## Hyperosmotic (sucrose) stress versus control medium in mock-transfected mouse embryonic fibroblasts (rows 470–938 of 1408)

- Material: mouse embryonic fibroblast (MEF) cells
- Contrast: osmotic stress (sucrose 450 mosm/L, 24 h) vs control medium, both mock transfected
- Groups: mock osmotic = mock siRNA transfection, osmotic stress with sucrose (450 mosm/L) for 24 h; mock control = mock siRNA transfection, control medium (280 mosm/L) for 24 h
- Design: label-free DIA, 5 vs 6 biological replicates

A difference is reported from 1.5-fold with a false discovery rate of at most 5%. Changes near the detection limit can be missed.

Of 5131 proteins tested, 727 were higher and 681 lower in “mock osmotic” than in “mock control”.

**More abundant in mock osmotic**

| gene | fold | consistent replicates | q |
| --- | --- | --- | --- |
| Ddx52 | 2.6x | 5/5 | 9e-05 |
| Cd9 | 2.5x | 5/5 | 0.0008 |
| Vangl1 | 2.5x | 5/5 | 0.0004 |
| Jun | 2.5x | 5/5 | 0.02 |
| Ckap2 | 2.5x | 5/5 | 6e-06 |
| Tmco1 | 2.5x | 5/5 | 5e-06 |
| Aff4 | 2.5x | 5/5 | 8e-05 |
| Ptprf | 2.5x | 5/5 | 0.02 |
| Fdft1 | 2.5x | 5/5 | 0.002 |
| Rab7a | 2.5x | 5/5 | 9e-07 |
| Tmem106b | 2.5x | 5/5 | 7e-06 |
| Cyp51a1 | 2.5x | 5/5 | 7e-08 |
| Lipa | 2.5x | 5/5 | 5e-05 |
| Kmt5b | 2.5x | 5/5 | 0.007 |
| Atp1a4 | 2.5x | 4/5 | 0.03 |
| Hspa4l | 2.5x | 5/5 | 2e-06 |
| Ndufs5 | 2.5x | 5/5 | 0.03 |
| Agfg2 | 2.5x | 5/5 | 0.0001 |
| Slc7a1 | 2.5x | 5/5 | 0.001 |
| Ddx10 | 2.5x | 5/5 | 2e-05 |
| Pld3 | 2.5x | 5/5 | 0.0001 |
| Znf622 | 2.4x | 5/5 | 9e-05 |
| Il6st | 2.4x | 5/5 | 0.0002 |
| FRRS1 | 2.4x | 5/5 | 0.006 |
| Epb41l5 | 2.4x | 5/5 | 0.002 |
| Ptp4a2/Ptp4a1 | 2.4x | 5/5 | 0.004 |
| Pbxip1 | 2.4x | 4/4 | 0.001 |
| Hk1 | 2.4x | 5/5 | 4e-06 |
| Htra1 | 2.4x | 5/5 | 0.0004 |
| Alcam | 2.4x | 5/5 | 0.004 |
| Ythdc1 | 2.4x | 5/5 | 0.0002 |
| Tpx2 | 2.4x | 5/5 | 1e-05 |
| Nup50 | 2.4x | 5/5 | 5e-06 |
| Stx3 | 2.4x | 5/5 | 0.008 |
| Kif22 | 2.4x | 5/5 | 6e-05 |
| Arsa | 2.4x | 5/5 | 0.01 |
| Gfpt2 | 2.4x | 4/4 | 0.02 |
| S100a10 | 2.4x | 5/5 | 0.02 |
| rp9 | 2.3x | 5/5 | 0.03 |
| Tusc3 | 2.3x | 4/4 | 0.0007 |
| Suv39h2 | 2.3x | 5/5 | 0.006 |
| Gba1 | 2.3x | 5/5 | 0.003 |
| Kansl1 | 2.3x | 4/4 | 0.01 |
| Snx8 | 2.3x | 5/5 | 3e-05 |
| Suox | 2.3x | 5/5 | 0.0007 |
| Sgo2a | 2.3x | 5/5 | 0.03 |
| Spty2d1 | 2.3x | 5/5 | 0.002 |
| Mtf2 | 2.3x | 5/5 | 0.002 |
| Hexim1 | 2.3x | 5/5 | 0.0008 |
| Adam17 | 2.3x | 5/5 | 0.002 |
| Morc2a | 2.3x | 5/5 | 3e-06 |
| Zbtb20 | 2.3x | 5/5 | 0.02 |
| Adgre5 | 2.3x | 5/5 | 0.002 |
| Klf4 | 2.3x | 5/5 | 0.01 |
| Atl2 | 2.3x | 5/5 | 0.0002 |
| Fam241a | 2.3x | 5/5 | 0.01 |
| Gpr39 | 2.3x | 5/5 | 0.0005 |
| Sdf2 | 2.3x | 5/5 | 0.0003 |
| Sgpl1 | 2.3x | 5/5 | 5e-06 |
| Slc38a1 | 2.3x | 5/5 | 0.001 |
| Cdh2 | 2.3x | 5/5 | 0.003 |
| Gprc5a | 2.3x | 5/5 | 0.0002 |
| Por | 2.3x | 5/5 | 4e-08 |
| Parp10 | 2.3x | 4/4 | 0.05 |
| Ddx47 | 2.3x | 5/5 | 4e-05 |
| P2rx7 | 2.2x | 5/5 | 0.02 |
| Tasor | 2.2x | 5/5 | 0.006 |
| Prr11 | 2.2x | 5/5 | 0.005 |
| Cgrrf1 | 2.2x | 3/3 | 0.04 |
| Mllt3 | 2.2x | 5/5 | 0.03 |
| Chmp2b | 2.2x | 5/5 | 0.0006 |
| Mink1 | 2.2x | 5/5 | 0.03 |
| Mras | 2.2x | 5/5 | 0.01 |
| Rtn3 | 2.2x | 5/5 | 0.0003 |
| Krt19 | 2.2x | 5/5 | 0.0005 |
| Rras2 | 2.2x | 5/5 | 2e-05 |
| Sntb2 | 2.2x | 5/5 | 9e-05 |
| Lmbrd2 | 2.2x | 5/5 | 0.002 |
| Nadk2 | 2.2x | 5/5 | 4e-05 |
| Col4a2 | 2.2x | 5/5 | 4e-06 |
| Dnaja1 | 2.2x | 5/5 | 0.0003 |
| Rab9a | 2.2x | 5/5 | 4e-05 |
| Dcn | 2.2x | 5/5 | 0.0005 |
| Retreg1 | 2.2x | 5/5 | 0.003 |
| Gls | 2.2x | 5/5 | 4e-06 |
| Nav1 | 2.2x | 5/5 | 0.05 |
| Dhcr24 | 2.2x | 5/5 | 7e-05 |
| Senp1 | 2.2x | 5/5 | 0.0002 |
| Dtx2 | 2.2x | 5/5 | 0.01 |
| Krt18 | 2.2x | 5/5 | 0.01 |
| Plk1 | 2.2x | 5/5 | 2e-05 |
| Fads3 | 2.2x | 5/5 | 0.008 |
| Nol10 | 2.2x | 5/5 | 0.0001 |
| Sfswap | 2.2x | 5/5 | 0.004 |
| Derl1 | 2.2x | 5/5 | 0.001 |
| Top3a | 2.1x | 5/5 | 0.03 |
| Ero1a | 2.1x | 5/5 | 6e-06 |
| Tmem132a | 2.1x | 5/5 | 0.04 |
| Abcg2 | 2.1x | 5/5 | 0.01 |
| Dgcr8 | 2.1x | 5/5 | 0.04 |
| Lamp2 | 2.1x | 5/5 | 0.0004 |
| Ndufaf2 | 2.1x | 5/5 | 0.0001 |
| Vmp1 | 2.1x | 5/5 | 0.002 |
| Ddr2 | 2.1x | 5/5 | 0.009 |
| Sec31b | 2.1x | 3/3 | 0.02 |
| Hsd17b7 | 2.1x | 5/5 | 0.002 |
| Ect2 | 2.1x | 5/5 | 0.002 |
| Acsl1 | 2.1x | 5/5 | 0.01 |
| Polrmt | 2.1x | 5/5 | 0.008 |
| Prpf38b | 2.1x | 5/5 | 4e-06 |
| Ghitm | 2.1x | 5/5 | 0.0002 |
| Cers6 | 2.1x | 5/5 | 0.0002 |
| Tamm41 | 2.1x | 4/4 | 0.001 |
| Tfrc | 2.1x | 5/5 | 5e-07 |
| Mrps6 | 2.1x | 5/5 | 0.005 |
| Gja1 | 2.1x | 5/5 | 0.0002 |
| Cnnm4 | 2.1x | 5/5 | 0.0002 |
| Plbd2 | 2.1x | 5/5 | 0.009 |
| Flcn | 2.1x | 5/5 | 0.02 |
| Wdr46 | 2.1x | 5/5 | 8e-05 |
| Yars2 | 2x | 5/5 | 3e-05 |
| Llgl2 | 2x | 3/3 | 0.04 |
| Rhob | 2x | 5/5 | 0.007 |
| Luc7l3 | 2x | 5/5 | 4e-05 |
| Tmem109 | 2x | 5/5 | 0.006 |
| Tprn | 2x | 5/5 | 0.005 |
| Ccnb1 | 2x | 5/5 | 0.007 |
| Slc27a3 | 2x | 5/5 | 0.0003 |
| Acbd5 | 2x | 5/5 | 0.02 |
| Nt5dc3 | 2x | 5/5 | 0.01 |
| Myadm | 2x | 5/5 | 0.02 |
| Ddx39a/Ddx39b | 2x | 5/5 | 0.0007 |
| Gopc | 2x | 5/5 | 0.0009 |
| Numb | 2x | 5/5 | 0.03 |
| Soat1 | 2x | 5/5 | 0.0004 |
| Pip4k2c | 2x | 4/5 | 0.02 |
| Ldlr | 2x | 5/5 | 4e-05 |
| Cuedc1 | 2x | 5/5 | 0.004 |
| Ddx24 | 2x | 5/5 | 0.0001 |
| Vamp8 | 2x | 5/5 | 0.0003 |
| Mepce | 2x | 5/5 | 0.005 |
| Tmem43 | 2x | 5/5 | 1e-05 |
| Mcu | 2x | 5/5 | 0.0004 |
| Cdk9 | 2x | 5/5 | 6e-06 |
| Cemip2 | 2x | 5/5 | 0.005 |
| Ptgs1 | 2x | 5/5 | 0.0007 |
| Pnn | 2x | 5/5 | 2e-06 |
| Thrap3 | 2x | 5/5 | 9e-08 |
| Utp18 | 2x | 5/5 | 7e-06 |
| Lss | 2x | 5/5 | 1e-05 |
| Slc15a4 | 2x | 5/5 | 0.02 |
| Spg21 | 2x | 5/5 | 0.02 |
| Acsl5 | 2x | 5/5 | 0.0004 |
| Kct2 | 2x | 5/5 | 0.01 |
| Lrch4 | 2x | 5/5 | 0.03 |
| Cd63 | 2x | 5/5 | 0.004 |
| Nipsnap3b | 2x | 5/5 | 0.04 |
| Lonp1 | 2x | 5/5 | 2e-06 |
| Acsl4 | 2x | 5/5 | 0.0001 |
| Cep43 | 2x | 5/5 | 0.005 |
| Nsdhl | 1.9x | 5/5 | 0.0002 |
| Pkp4 | 1.9x | 5/5 | 0.007 |
| Nxf1 | 1.9x | 5/5 | 2e-06 |
| Rpusd4 | 1.9x | 5/5 | 0.01 |
| Setd1a | 1.9x | 5/5 | 0.0009 |
| Phf6 | 1.9x | 5/5 | 0.001 |
| Rbm27 | 1.9x | 5/5 | 0.0001 |
| Steap1 | 1.9x | 5/5 | 0.01 |
| Slc25a25 | 1.9x | 5/5 | 0.04 |
| Lamp1 | 1.9x | 5/5 | 0.0004 |
| Lrrc1 | 1.9x | 5/5 | 0.04 |
| Lsg1 | 1.9x | 5/5 | 2e-05 |
| Dag1 | 1.9x | 5/5 | 6e-05 |
| Safb | 1.9x | 5/5 | 2e-06 |
| Nrde2 | 1.9x | 5/5 | 0.01 |
| Zc3h3 | 1.9x | 5/5 | 0.005 |
| Rab35 | 1.9x | 5/5 | 9e-05 |
| Egfr | 1.9x | 5/5 | 2e-05 |
| Acsl3 | 1.9x | 5/5 | 0.0001 |
| Slc25a13 | 1.9x | 5/5 | 1e-05 |
| Hsd17b12 | 1.9x | 5/5 | 4e-07 |
| Krt8/Prph/Vim/… | 1.9x | 5/5 | 7e-06 |
| Itga3 | 1.9x | 5/5 | 0.0002 |
| Kansl2 | 1.9x | 5/5 | 0.01 |
| Rbbp6 | 1.9x | 5/5 | 0.0003 |
| Rpl10a | 1.9x | 5/5 | 0.007 |
| Sord | 1.9x | 5/5 | 0.003 |
| Ccnt1 | 1.9x | 5/5 | 0.004 |
| Rbm19 | 1.9x | 5/5 | 3e-05 |
| Cyc1 | 1.9x | 5/5 | 0.02 |
| Vamp7 | 1.9x | 5/5 | 0.0009 |
| Nucb1 | 1.9x | 5/5 | 0.0001 |
| Polr1a | 1.9x | 5/5 | 0.008 |
| Syngr3 | 1.9x | 5/5 | 0.007 |
| Atp7a | 1.9x | 5/5 | 0.02 |
| Spryd7 | 1.9x | 5/5 | 0.04 |
| Nom1 | 1.9x | 5/5 | 0.0005 |
| Hnrnpab | 1.9x | 5/5 | 0.0004 |
| Ppox | 1.9x | 5/5 | 0.05 |
| Srfbp1 | 1.9x | 5/5 | 0.001 |
| Dhx9 | 1.9x | 5/5 | 2e-07 |
| Tor1aip1 | 1.9x | 5/5 | 7e-05 |
| Tmem14c | 1.9x | 4/4 | 0.02 |
| Tmem41b | 1.9x | 5/5 | 0.03 |
| Hnrnpc | 1.8x | 5/5 | 2e-06 |
| Srrt | 1.8x | 5/5 | 7e-06 |
| Tmem9 | 1.8x | 5/5 | 0.02 |
| Kif20a | 1.8x | 5/5 | 0.0002 |
| Eloa | 1.8x | 5/5 | 7e-05 |
| Sqor | 1.8x | 5/5 | 0.005 |
| M6pr | 1.8x | 5/5 | 0.001 |
| Vma22 | 1.8x | 5/5 | 0.001 |
| Setd2 | 1.8x | 5/5 | 0.01 |
| Cdc20 | 1.8x | 5/5 | 0.0002 |
| Vat1 | 1.8x | 5/5 | 0.0002 |
| Slc16a1 | 1.8x | 5/5 | 0.001 |
| Tm9sf2 | 1.8x | 5/5 | 0.0002 |
| Sec62 | 1.8x | 5/5 | 3e-05 |
| Fam111a | 1.8x | 5/5 | 0.01 |
| Arglu1 | 1.8x | 5/5 | 0.001 |
| Tnip1 | 1.8x | 5/5 | 0.007 |
| Ddx54 | 1.8x | 5/5 | 5e-05 |
| Smtn | 1.8x | 5/5 | 0.0001 |
| Sort1 | 1.8x | 5/5 | 0.03 |
| Tmem11 | 1.8x | 5/5 | 0.01 |
| Arl6ip5 | 1.8x | 5/5 | 0.002 |
| Ccdc86 | 1.8x | 5/5 | 0.04 |
| Grpel1 | 1.8x | 5/5 | 5e-06 |
| Mpp7 | 1.8x | 5/5 | 0.001 |
| Edem3 | 1.8x | 4/4 | 0.04 |
| Ptprk | 1.8x | 5/5 | 0.002 |
| Mrps25 | 1.8x | 5/5 | 0.02 |
| Kdm2a | 1.8x | 5/5 | 0.0003 |
| Skp2 | 1.8x | 5/5 | 0.004 |

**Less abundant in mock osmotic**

| gene | fold | consistent replicates | q |
| --- | --- | --- | --- |
| Map1b | 2.2x | 5/5 | 6e-05 |
| Ahsa2 | 2.2x | 5/5 | 0.01 |
| Rgs10 | 2.2x | 5/5 | 0.002 |
| Zfand6 | 2.2x | 5/5 | 0.005 |
| Mtpn | 2.2x | 3/3 | 0.004 |
| Stk3 | 2.2x | 4/4 | 0.01 |
| Nucks1 | 2.2x | 5/5 | 0.0005 |
| Ube2q1 | 2.2x | 4/4 | 0.003 |
| Camk1 | 2.2x | 4/4 | 0.01 |
| Cops7b | 2.1x | 5/5 | 0.004 |
| Cnbp | 2.1x | 5/5 | 4e-05 |
| Wdtc1 | 2.1x | 3/3 | 0.03 |
| Fam114a1 | 2.1x | 5/5 | 0.001 |
| Lrrc58 | 2.1x | 4/4 | 0.002 |
| Sf3b5 | 2.1x | 5/5 | 0.01 |
| Uba2 | 2.1x | 5/5 | 2e-05 |
| Wt1 | 2.1x | 5/5 | 0.0001 |
| Dnph1 | 2.1x | 5/5 | 0.001 |
| Nudcd2 | 2.1x | 5/5 | 0.0008 |
| Tagln2 | 2.1x | 5/5 | 3e-07 |
| Zyg11b | 2.1x | 3/3 | 0.03 |
| Aspscr1 | 2.1x | 5/5 | 0.0009 |
| Tnrc6a | 2.1x | 4/4 | 0.004 |
| Czib | 2.1x | 4/4 | 0.02 |
| Arhgap5 | 2.1x | 5/5 | 0.01 |
| Cttnbp2nl | 2.1x | 5/5 | 0.002 |
| Gas1 | 2.1x | 5/5 | 0.002 |
| Dab2 | 2.1x | 5/5 | 2e-05 |
| Huwe1 | 2.1x | 5/5 | 3e-05 |
| Pebp1 | 2.1x | 5/5 | 1e-06 |
| Commd10 | 2.1x | 2/2 | 0.003 |
| Cfdp1 | 2.1x | 5/5 | 6e-05 |
| Capns1 | 2.1x | 5/5 | 0.001 |
| Cope | 2.1x | 5/5 | 0.003 |
| Cdk4 | 2.1x | 5/5 | 0.007 |
| Smap | 2.1x | 5/5 | 0.0001 |
| Mtss1 | 2.1x | 5/5 | 0.005 |
| Clasrp | 2.1x | 3/3 | 0.03 |
| Rassf2 | 2.1x | 3/3 | 0.04 |
| Carm1 | 2.1x | 4/4 | 0.004 |
| Actr10 | 2.1x | 5/5 | 0.002 |
| Tbcb | 2.1x | 5/5 | 1e-05 |
| Tubb3 | 2.1x | 3/3 | 0.01 |
| Rnf213 | 2.1x | 5/5 | 1e-05 |
| Srgap2 | 2.1x | 5/5 | 0.002 |
| Cryz | 2.1x | 4/5 | 0.04 |
| Sephs1 | 2x | 5/5 | 0.007 |
| Tars3 | 2x | 5/5 | 0.002 |
| Timeless | 2x | 5/5 | 0.01 |
| Crip2 | 2x | 5/5 | 0.0002 |
| Lypla1 | 2x | 5/5 | 0.01 |
| Asf1a | 2x | 4/4 | 0.03 |
| Cdk7 | 2x | 5/5 | 0.0005 |
| Pold2 | 2x | 5/5 | 0.008 |
| Coro7 | 2x | 4/4 | 0.005 |
| Arfgap2 | 2x | 5/5 | 0.004 |
| Papss1 | 2x | 5/5 | 0.0002 |
| Mnat1 | 2x | 5/5 | 0.002 |
| Pak3 | 2x | 4/4 | 0.02 |
| Vta1 | 2x | 5/5 | 0.02 |
| Crebbp | 2x | 5/5 | 0.02 |
| Ybx1 | 2x | 5/5 | 0.0002 |
| Toe1 | 2x | 5/5 | 0.003 |
| Ric8a | 2x | 5/5 | 0.0005 |
| Stat5b | 2x | 3/3 | 0.03 |
| Lrrc41 | 2x | 4/4 | 0.001 |
| Rbm12 | 2x | 5/5 | 0.001 |
| Dnajc17 | 2x | 5/5 | 0.01 |
| Arpin | 2x | 5/5 | 0.0005 |
| Nelfe | 2x | 5/5 | 0.0006 |
| Ppp4r1 | 2x | 5/5 | 0.03 |
| Slfn9 | 2x | 5/5 | 0.01 |
| Tbca | 2x | 5/5 | 0.0002 |
| Spats2 | 2x | 5/5 | 3e-05 |
| Ssu72 | 2x | 5/5 | 0.009 |
| Umps | 2x | 5/5 | 9e-06 |
| Cryzl1 | 2x | 5/5 | 0.003 |
| Ltbp3 | 2x | 4/4 | 0.02 |
| Sec16a | 2x | 4/4 | 0.04 |
| Rrm2 | 2x | 5/5 | 0.0002 |
| Arhgdib | 2x | 5/5 | 0.0002 |
| Hspa12b | 2x | 3/3 | 0.03 |
| Xrcc5 | 2x | 5/5 | 0.0002 |
| Serpina3g | 2x | 3/3 | 0.02 |
| Fhl2 | 2x | 5/5 | 2e-05 |
| Snrpf | 2x | 4/5 | 0.007 |
| Mpc1 | 2x | 3/3 | 0.05 |
| Copz1 | 2x | 5/5 | 0.001 |
| Pfas | 2x | 5/5 | 1e-05 |
| Dctn2 | 2x | 4/4 | 0.0003 |
| Unc119 | 2x | 5/5 | 0.0006 |
| Nelfa | 2x | 5/5 | 0.001 |
| Ncor2 | 1.9x | 5/5 | 0.0004 |
| Pih1d1 | 1.9x | 5/5 | 0.007 |
| Cip2a | 1.9x | 5/5 | 2e-05 |
| Tyms | 1.9x | 5/5 | 0.0002 |
| Prpsap1 | 1.9x | 5/5 | 0.009 |
| Mical1 | 1.9x | 4/4 | 0.002 |
| FAM120A | 1.9x | 5/5 | 2e-06 |
| Camsap1 | 1.9x | 4/4 | 0.02 |
| N4bp1 | 1.9x | 4/4 | 0.03 |
| Cdh3 | 1.9x | 4/4 | 0.0008 |
| Csrp1 | 1.9x | 5/5 | 5e-05 |
| Trmt5 | 1.9x | 5/5 | 0.004 |
| Glod4 | 1.9x | 5/5 | 5e-05 |
| Psmb2 | 1.9x | 5/5 | 0.002 |
| Ubr5 | 1.9x | 5/5 | 0.001 |
| Psmg1 | 1.9x | 5/5 | 0.0003 |
| Haus4 | 1.9x | 5/5 | 0.03 |
| Zscan21 | 1.9x | 5/5 | 0.04 |
| Ubl4a | 1.9x | 5/5 | 0.004 |
| Phpt1 | 1.9x | 5/5 | 0.01 |
| Crk | 1.9x | 4/5 | 0.02 |
| Tssc4 | 1.9x | 5/5 | 0.003 |
| Stat5a/Stat5b | 1.9x | 4/4 | 0.02 |
| Afap1l2 | 1.9x | 5/5 | 0.002 |
| Gak | 1.9x | 5/5 | 4e-05 |
| Dst | 1.9x | 5/5 | 0.001 |
| Ppp1r12b | 1.9x | 5/5 | 0.005 |
| Aida | 1.9x | 5/5 | 0.001 |
| Gemin6 | 1.9x | 5/5 | 0.04 |
| Thyn1 | 1.9x | 4/5 | 0.03 |
| Grhpr | 1.9x | 5/5 | 3e-05 |
| Klc1 | 1.9x | 5/5 | 0.0001 |
| Elob | 1.9x | 5/5 | 0.002 |
| Arap1 | 1.9x | 4/4 | 0.006 |
| Tom1l2 | 1.9x | 4/4 | 0.004 |
| Ppp1r12c | 1.9x | 5/5 | 0.02 |
| Dync1li2 | 1.9x | 5/5 | 5e-05 |
| Micall2 | 1.9x | 5/5 | 0.004 |
| Park7 | 1.9x | 5/5 | 5e-06 |
| Hook3 | 1.9x | 5/5 | 0.0007 |
| Ring1 | 1.9x | 5/5 | 0.04 |
| Col5a2 | 1.9x | 5/5 | 8e-05 |
| Mxra7 | 1.9x | 4/4 | 0.01 |
| Paip1 | 1.9x | 5/5 | 0.03 |
| Ppp4r2 | 1.9x | 5/5 | 0.002 |
| Ube2m | 1.9x | 5/5 | 2e-05 |
| Atad5 | 1.9x | 5/5 | 0.02 |
| Btf3l4 | 1.9x | 4/4 | 0.005 |
| Phldb1 | 1.9x | 5/5 | 0.0006 |
| Zmym2 | 1.9x | 4/5 | 0.05 |
| Ccdc88a | 1.9x | 5/5 | 0.001 |
| Rin1 | 1.9x | 5/5 | 0.01 |
| Blvra | 1.9x | 5/5 | 0.0002 |
| Igf2bp2 | 1.9x | 5/5 | 4e-05 |
| Clip1 | 1.9x | 5/5 | 0.0002 |
| Sh3glb2 | 1.9x | 5/5 | 0.0007 |
| Ilkap | 1.9x | 5/5 | 0.006 |
| Med1 | 1.9x | 5/5 | 0.0002 |
| Sri | 1.9x | 5/5 | 0.0005 |
| Dnaaf5 | 1.9x | 4/4 | 0.01 |
| Ipo11 | 1.9x | 5/5 | 0.0005 |
| Lims1 | 1.9x | 5/5 | 9e-05 |
| Egln1 | 1.9x | 4/4 | 0.002 |
| Ehbp1 | 1.8x | 4/4 | 0.03 |
| Appl1 | 1.8x | 5/5 | 0.002 |
| Mycbp | 1.8x | 3/3 | 0.04 |
| Cdk5 | 1.8x | 4/4 | 0.01 |
| Xpo7 | 1.8x | 5/5 | 0.01 |
| S100a6 | 1.8x | 5/5 | 0.04 |
| Gss | 1.8x | 5/5 | 0.0003 |
| Eml4 | 1.8x | 5/5 | 0.0001 |
| Tpm4 | 1.8x | 5/5 | 0.0004 |
| Anapc5 | 1.8x | 5/5 | 0.002 |
| Vamp4 | 1.8x | 3/3 | 0.04 |
| Rab4a | 1.8x | 4/4 | 0.03 |
| Lgals1 | 1.8x | 5/5 | 0.0009 |
| Mta1 | 1.8x | 5/5 | 0.0001 |
| Znf687 | 1.8x | 4/4 | 0.05 |
| Psmb7 | 1.8x | 5/5 | 3e-05 |
| Hdgf | 1.8x | 5/5 | 0.0005 |
| Ptpa | 1.8x | 5/5 | 0.003 |
| Gtf2i | 1.8x | 5/5 | 4e-06 |
| Ptpn11 | 1.8x | 5/5 | 3e-05 |
| Larp1 | 1.8x | 5/5 | 2e-05 |
| Uba5 | 1.8x | 5/5 | 0.001 |
| Ncaph2 | 1.8x | 4/5 | 0.02 |
| Nrdc | 1.8x | 5/5 | 0.003 |
| Arhgef2 | 1.8x | 5/5 | 0.0002 |
| Crb2 | 1.8x | 5/5 | 0.02 |
| Csnk1e | 1.8x | 5/5 | 0.003 |
| Stk39 | 1.8x | 4/4 | 0.02 |
| Anapc4 | 1.8x | 5/5 | 0.0003 |
| Mapk9 | 1.8x | 3/3 | 0.03 |
| Map4 | 1.8x | 5/5 | 5e-06 |
| Pkn2 | 1.8x | 5/5 | 0.0007 |
| Lta4h | 1.8x | 5/5 | 0.003 |
| H1-2 | 1.8x | 5/5 | 2e-05 |
| Rpia | 1.8x | 5/5 | 0.02 |
| Itpr1 | 1.8x | 5/5 | 0.005 |
| Thop1 | 1.8x | 5/5 | 5e-05 |
| Zranb2 | 1.8x | 5/5 | 0.02 |
| Q8C3W1 | 1.8x | 5/5 | 0.002 |
| Vasp | 1.8x | 5/5 | 0.0001 |
| Bcl7c | 1.8x | 5/5 | 0.0004 |
| Pak2 | 1.8x | 5/5 | 3e-05 |
| Dnpep | 1.8x | 5/5 | 0.001 |
| Gins1 | 1.8x | 5/5 | 0.003 |
| Kif13a | 1.8x | 5/5 | 0.02 |
| Adh5 | 1.8x | 5/5 | 0.0001 |
| Thumpd3 | 1.8x | 3/3 | 0.03 |
| Stat3 | 1.8x | 5/5 | 0.0008 |
| Cul4a | 1.8x | 5/5 | 0.0009 |
| Wdr55 | 1.8x | 4/4 | 0.04 |
| Abraxas2 | 1.8x | 5/5 | 0.005 |
| Tbl1xr1 | 1.8x | 4/4 | 0.01 |
| Ptk2 | 1.8x | 5/5 | 0.003 |
| Nasp | 1.8x | 5/5 | 0.0001 |
| Nt5c | 1.8x | 4/4 | 0.01 |
| Prim2 | 1.8x | 5/5 | 0.0002 |
| Galk1 | 1.8x | 5/5 | 2e-05 |
| Celf2 | 1.8x | 5/5 | 0.04 |
| Dock1 | 1.8x | 5/5 | 0.02 |
| Dnmt3a | 1.8x | 5/5 | 0.0007 |
| Bacc1 | 1.8x | 4/4 | 0.005 |
| Eefsec | 1.8x | 4/4 | 0.03 |
| Psmf1 | 1.7x | 4/4 | 0.02 |
| Ccdc9 | 1.7x | 5/5 | 0.005 |
| Bag1 | 1.7x | 5/5 | 0.04 |
| Bpnt1 | 1.7x | 5/5 | 0.001 |
| Wdr91 | 1.7x | 5/5 | 0.007 |
| Tcea1 | 1.7x | 5/5 | 6e-06 |
| Myl6 | 1.7x | 5/5 | 2e-05 |
| Itsn1 | 1.7x | 5/5 | 0.0008 |
| Top3b | 1.7x | 3/3 | 0.03 |
| Ctbp1 | 1.7x | 5/5 | 0.0001 |
| Hnrnpul1 | 1.7x | 5/5 | 0.002 |
| Gmip | 1.7x | 5/5 | 0.02 |
| Mark3 | 1.7x | 5/5 | 0.01 |
| Fkbp4 | 1.7x | 5/5 | 8e-06 |
| Birc6 | 1.7x | 5/5 | 0.0004 |
| Paics | 1.7x | 5/5 | 2e-05 |
| Gyg1 | 1.7x | 5/5 | 0.009 |
| Mvb12a | 1.7x | 5/5 | 0.02 |